# ywjB Uncharacterized protein YwjB, Bacillus subtilis [P45862]

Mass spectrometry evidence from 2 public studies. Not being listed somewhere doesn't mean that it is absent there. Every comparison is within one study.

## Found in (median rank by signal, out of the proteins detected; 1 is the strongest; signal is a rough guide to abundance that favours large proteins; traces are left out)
- cultured cells — no. 1200 of 1800 (1 study)
- pellicle biofilm — no. 1500 of 2500 (1 study)

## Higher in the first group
- 20 h vs 8 h of biofilm growth [pellicle biofilm of Bacillus subtilis NCIB 3610]: 2.3× (n=3)
- 32 h vs 8 h of biofilm growth [pellicle biofilm of Bacillus subtilis NCIB 3610]: 2.7× (n=3)